**Gria4 – Glutamate receptor 4 in Mus musculus**

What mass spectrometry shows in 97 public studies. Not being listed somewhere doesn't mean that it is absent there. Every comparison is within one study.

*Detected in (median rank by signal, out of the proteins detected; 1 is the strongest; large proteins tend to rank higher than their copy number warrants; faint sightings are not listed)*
  cerebrospinal fluid | no. 470 of 1800 (5 studies, 410 to 690)
  cerebellum | no. 1100 of 4500 (10 studies, middle half 850 to 1300)
  brainstem | no. 2000 of 5000 (2 studies, 1400 to 2600)
  thalamus | no. 2900 of 8800 (1 study)
  brain | no. 2500 of 5900 (29 studies, middle half 1500 to 3000)
  Purkinje cells | no. 1800 of 2600 (1 study)
  spinal cord | no. 2100 of 3300 (3 studies, 1400 to 2200)
  prefrontal cortex | no. 3000 of 6200 (3 studies, 2800 to 3300)
  neural retina | no. 3100 of 6200 (2 studies, 2500 to 3700)
  cerebral cortex | no. 3200 of 6500 (8 studies, middle half 2600 to 3700)
  striatum | no. 3500 of 7200 (4 studies, 1200 to 3900)
  hippocampus | no. 3200 of 5700 (18 studies, middle half 2100 to 3800)
  retina | no. 3300 of 6100 (5 studies, 1800 to 3700)
  hypothalamus | no. 3700 of 7100 (3 studies, 3100 to 4000)
  liver | no. 4000 of 8100 (2 studies, 3700 to 4400)
  primary neurons | no. 4400 of 9200 (1 study)
  kidney | no. 4200 of 8200 (2 studies, 3800 to 4700)
  cortical neurons | no. 4300 of 7700 (2 studies, 3900 to 4600)
  cortex | no. 4300 of 6700 (1 study)

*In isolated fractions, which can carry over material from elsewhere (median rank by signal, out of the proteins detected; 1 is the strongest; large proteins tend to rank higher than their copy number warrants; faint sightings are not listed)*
  brain, membranes | no. 410 of 3700 (2 studies, 360 to 450)
  cerebral cortex, synaptic fraction | no. 420 of 1700 (1 study)
  striatum, synaptosomes | no. 990 of 7800 (1 study)
  hippocampus, synaptosomes | no. 1000 of 6600 (2 studies, 480 to 1600)
  cerebellum, synaptic membranes | no. 830 of 3000 (1 study)
  cerebral cortex, synaptosomes | no. 1500 of 8100 (1 study)

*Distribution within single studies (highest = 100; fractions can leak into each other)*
  brain 100, liver 22, kidney 22
  cerebellum 100, cerebral cortex 32, hippocampus 25
  brain 100, liver 26, kidney 22
  dorsal spinal cord 100, dorsal root ganglion 20
  cerebellum 100, tectum 20, frontal cortex 19, olfactory bulb 16, down to septum 13

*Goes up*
  4 weeks vs 1 week of age — brain of C57BL/6J mice — 2.3-fold (n=9)
  pexidartinib (PLX3397) microglia depletion vs untreated control — cerebrospinal fluid of 3-month-old C57BL/6J mice — 2.3-fold (n=9)

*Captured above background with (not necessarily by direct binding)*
  light irradiation (100 mA) vs no light — biotin-labeled proteins enriched from mouse cerebellum after in vivo photo-proximity labeling with GRID2 nanobody Nb381-DBF and labeling reagent 2 — 2.2-fold (n=2)
  light irradiation (100 mA) vs no light — biotin-labeled proteins enriched from mouse cerebellum after in vivo photo-proximity labeling with GRID2 nanobody Nb381-DBF and labeling reagent 3 (Hyd-PEG4-dBt) — 2.1-fold (n=2)
  Nb381-DBF (GRID2-targeted) vs MBF-COOH photosensitizer — biotin-labeled proteins enriched from mouse cerebellum after in vivo photo-proximity labeling with labeling reagent 2 — 2.4-fold (n=2)
  PSD95 intrabody-TurboID vs control TurboID, wild-type mice, 1 month — biotinylated proteins captured from hippocampal CA1 pyramidal neurons of mice — 6-fold (n=4)
  PSD95 intrabody-TurboID vs control TurboID, AppNL-G-F mice, 1 month — biotinylated proteins captured from hippocampal CA1 pyramidal neurons of mice — 6.5-fold (n=4)
  PSD95 intrabody-TurboID vs control TurboID, wild-type mice, 6 months — biotinylated proteins captured from hippocampal CA1 pyramidal neurons of mice — 5-fold (n=4)
  PSD95 intrabody-TurboID vs control TurboID, AppNL-G-F mice, 6 months — biotinylated proteins captured from hippocampal CA1 pyramidal neurons of mice — 4.3-fold (n=4); this study has 3 more such comparisons

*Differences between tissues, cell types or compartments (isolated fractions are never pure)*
  cerebellum vs hippocampus, males — Mus musculus synaptic membranes — 3.1-fold higher (n=4)
  cerebellum vs frontal cortex — Mus musculus — 4.8-fold higher (n=8)
  dorsal spinal cord vs dorsal root ganglia — Mus musculus — 5-fold higher (n=6)
  cranial vs spinal motor neurons, both untreated at 0 h — Mus musculus — 1.6-fold higher (n=2)
  kidney vs brain — Mus musculus — 4.6-fold lower (n=2)
  liver vs brain — Mus musculus — 4.5-fold lower (n=2)
  liver vs brain — Mus musculus — 3.9-fold lower (n=2)